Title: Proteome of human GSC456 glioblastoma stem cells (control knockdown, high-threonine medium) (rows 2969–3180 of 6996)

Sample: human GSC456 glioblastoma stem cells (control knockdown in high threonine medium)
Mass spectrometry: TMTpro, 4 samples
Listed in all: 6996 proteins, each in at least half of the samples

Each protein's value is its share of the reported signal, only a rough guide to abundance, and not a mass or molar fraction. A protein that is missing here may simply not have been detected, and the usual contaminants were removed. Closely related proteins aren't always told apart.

Rank	Gene	Accession	Share (ppm)
2969	NIPSNAP3A	Q9UFN0	89
2970	SMARCB1	Q12824	89
2971	UXT	Q9UBK9	89
2972	EFHD1	Q9BUP0	89
2973	DNAJB14	Q8TBM8	89
2974	RAB23	Q9ULC3	89
2975	DGUOK	Q16854	89
2976	FAM169A	Q9Y6X4	89
2977	BIN3	Q9NQY0	89
2978	TRIM56	Q9BRZ2	89
2979	WDR11	Q9BZH6	89
2980	PLEKHA5	Q9HAU0	89
2981	METTL2B	Q6P1Q9	89
2982	COG1	Q8WTW3	89
2983	DCP1A	Q9NPI6	89
2984	GEMIN6	Q8WXD5	89
2985	INPP5F	Q9Y2H2	89
2986	PNPLA6	A0A384DVU0	89
2987	MRRF	Q96E11	88
2988	SLC25A22	Q9H936	88
2989	IL1RAP	Q9NPH3	88
2990	PHLDA1	Q8WV24	88
2991	SELENOO	Q9BVL4	88
2992	FAM162A	F8W7Q4	88
2993	CKMT1A	P12532	88
2994	ZMYM3	Q14202	88
2995	LSM6	P62312	88
2996	RABGEF1	Q9UJ41	88
2997	BLVRB	P30043	88
2998	RTN4IP1	Q8WWV3	88
2999	MFF	Q9GZY8	88
3000	SEPTIN3	A0A2R8Y4H2	88
3001	MAP2K6	P52564	88
3002	ARL6IP5	O75915	88
3003	GATAD2B	Q8WXI9	88
3004	CENPF	P49454	88
3005	CHMP7	Q8WUX9	88
3006	ZFAND1	Q8TCF1	88
3007	KIN	O60870	88
3008	PRKCI	P41743	88
3009	SUMO3	A8MU27	88
3010	FERMT1	Q9BQL6	88
3011	TMED3	Q9Y3Q3	88
3012	CUTA	O60888	88
3013	ITGA7	Q13683	88
3014	UBXN1	Q04323	87
3015	PNPLA8	Q9NP80	87
3016	SIK3	H0Y4E8	87
3017	PPP6R1	Q9UPN7	87
3018	INTS13	Q9NVM9	87
3019	GPCPD1	Q9NPB8	87
3020	SORBS1	Q9BX66	87
3021	TRIP10	W4VSQ9	87
3022	NDUFA12	Q9UI09	87
3023	ATP6V0A1	Q93050	87
3024	SUN1	E9PHI4	87
3025	RRM2	P31350	87
3026	APLP2	Q06481	87
3027	CDC42EP1	Q00587	87
3028	UBE2E1	C9J2P0	87
3029	LMF2	Q9BU23	87
3030	TBC1D10B	Q4KMP7	86
3031	RNGTT	O60942	86
3032	MYD88	A0A0A0MS70	86
3033	ADD2	P35612	86
3034	HINT2	Q9BX68	86
3035	BOLA2	Q9H3K6	86
3036	PPIL2	Q13356	86
3037	ARPC5L	Q9BPX5	86
3038	FN3KRP	Q9HA64	86
3039	GTF2E1	P29083	86
3040	TMED9	Q9BVK6	86
3041	MTERF4	Q7Z6M4	86
3042	RER1	O15258	86
3043	AS3MT	Q9HBK9	86
3044	KLHDC4	Q8TBB5	86
3045	ENOSF1	A0A3F2YNX7	86
3046	XRCC1	F5H8D7	86
3047	ZC3H7A	Q8IWR0	86
3048	GINS4	E5RFF9	86
3049	SOX5	F5H0I3	86
3050	TATDN1	Q6P1N9	86
3051	COMMD4	Q9H0A8	86
3052	MOB4	Q9Y3A3	85
3053	STOM	P27105	85
3054	SDF2L1	Q9HCN8	85
3055	MAP2K1	Q02750	85
3056	PACS1	Q6VY07	85
3057	CHLSN	Q9BRJ6	85
3058	ITCH	Q96J02	85
3059	CHKB	Q9Y259	85
3060	PODXL	O00592	85
3061	C4B	F5GXS0	85
3062	HAUS3	Q68CZ6	85
3063	TOMM40	O96008	85
3064	EIF1	P41567	85
3065	TAB1	Q15750	85
3066	DCAF7	P61962	85
3067	BUD31	P41223	85
3068	MBD3	O95983	85
3069	SRSF5	Q13243	85
3070	AKT1S1	Q96B36	85
3071	SMAP2	Q8WU79	85
3072	EXOSC6	Q5RKV6	85
3073	AAR2	Q9Y312	85
3074	CUL7	Q14999	85
3075	MCRIP2	Q9BUT9	85
3076	TRIM47	Q96LD4	85
3077	SLC27A1	Q6PCB7	85
3078	TEX10	Q9NXF1	85
3079	WDR35	Q9P2L0	85
3080	CD47	Q08722	85
3081	APOOL	Q6UXV4	84
3082	MRPL13	Q9BYD1	84
3083	DOCK4	Q8N1I0	84
3084	FTSJ3	Q8IY81	84
3085	TAPT1	Q6NXT6	84
3086	FUCA2	Q9BTY2	84
3087	CNOT9	Q92600	84
3088	PIP4P1	Q86T03	84
3089	DNAJC19	Q96DA6	84
3090	STK33	Q9BYT3	84
3091	TYW1	Q9NV66	84
3092	MED14	O60244	84
3093	VWA5A	O00534	84
3094	ZNG1B	Q8IUF1	84
3095	EML3	H0Y3M3	84
3096	KATNB1	Q9BVA0	84
3097	CHTOP	Q9Y3Y2	84
3098	RBM15	A0A087WWP4	84
3099	HSPBP1	Q9NZL4	84
3100	RP2	O75695	84
3101	EXOSC7	Q15024	83
3102	FKBP14	Q9NWM8	83
3103	PEF1	Q9UBV8	83
3104	EXOSC5	Q9NQT4	83
3105	MAN2A1	Q16706	83
3106	BORCS6	Q96GS4	83
3107	HMGN2	P05204	83
3108	MPZL1	O95297	83
3109	SLC39A6	Q13433	83
3110	INTS6	Q9UL03	83
3111	CCNB1	P14635	83
3112	HAGH	Q16775	83
3113	NME3	Q13232	83
3114	GSK3B	P49841	83
3115	ERGIC3	H0Y5K5	83
3116	MIOS	Q9NXC5	83
3117	ISOC1	Q96CN7	83
3118	IDI1	Q13907	83
3119	SRP19	A0A087WYR0	83
3120	BPNT1	O95861	83
3121	SNF8	Q96H20	83
3122	UBR2	Q8IWV8	83
3123	ADPGK	Q9BRR6	83
3124	MRPS28	Q9Y2Q9	83
3125	RAD23A	P54725	83
3126	POGLUT1	Q8NBL1	83
3127	EHBP1	Q8NDI1	82
3128	EML2	C9JRL6	82
3129	TMEM30A	Q9NV96	82
3130	GPC1	P35052	82
3131	ZC3H13	Q5T200	82
3132	TRA2B	P62995	82
3133	CRYZL1	O95825	82
3134	GMDS	O60547	82
3135	MAGI1	Q96QZ7	82
3136	KDSR	K7ERC8	82
3137	AMOTL1	Q8IY63	82
3138	AK4	P27144	82
3139	NUDT12	Q9BQG2	82
3140	PSMD10	B1AJY7	82
3141	PEG10	A0A087WXK2	82
3142	HOMER3	Q9NSC5	82
3143	DDX50	Q9BQ39	82
3144	MTM1	Q13496	82
3145	CRYL1	Q9Y2S2	82
3146	SLC35A4	L0R6Q1	82
3147	PEX14	O75381	82
3148	SCFD2	Q8WU76	82
3149	CNNM3	Q8NE01	82
3150	NDUFS3	O75489	81
3151	PAXBP1	Q9Y5B6	81
3152	BRAP	J3KNN7	81
3153	GALM	Q96C23	81
3154	SETD1A	O15047	81
3155	AARSD1	Q9BTE6	81
3156	ATP5PF	P18859	81
3157	NUDT2	P50583	81
3158	EXOC6B	Q9Y2D4	81
3159	MRPS11	P82912	81
3160	FAM114A1	Q8IWE2	81
3161	TTC4	O95801	81
3162	TJP2	Q9UDY2	81
3163	PSMB8	P28062	81
3164	C8orf33	A0A3B3IT54	81
3165	RRAS2	P62070	81
3166	MOB3A	Q96BX8	81
3167	CIAO1	O76071	81
3168	IFT74	Q96LB3	81
3169	ABRAXAS1	Q6UWZ7	81
3170	UBE2Q1	Q7Z7E8	81
3171	CASP2	P42575	81
3172	MTX3	Q5HYI7	80
3173	DCLK2	G5E9L9	80
3174	HSPA12A	O43301	80
3175	PRKACB	P22694	80
3176	ACADS	P16219	80
3177	MDK	P21741	80
3178	CIAO3	Q9H6Q4	80
3179	PPHLN1	F8W0Q9	80
3180	KIF1BP	A0A1B0GUA3	80